== Vibrio cholerae potA (Spermidine/putrescine import ATP-binding protein PotA) ==

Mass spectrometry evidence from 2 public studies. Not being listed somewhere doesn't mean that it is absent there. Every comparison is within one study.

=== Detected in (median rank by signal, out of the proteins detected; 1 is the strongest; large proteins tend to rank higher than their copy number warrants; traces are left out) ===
- cultured cells: #290 of 2200 (1 study)

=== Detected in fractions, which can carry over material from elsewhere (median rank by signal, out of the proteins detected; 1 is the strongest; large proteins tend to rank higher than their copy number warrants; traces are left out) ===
- cultured cells, membranes: #250 of 1700 (1 study)

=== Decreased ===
- rpoN knockout vs wild type [Vibrio cholerae cells]: 1.4x (n=4)
- luxO knockout vs wild type [Vibrio cholerae cells]: 1.3x (n=4)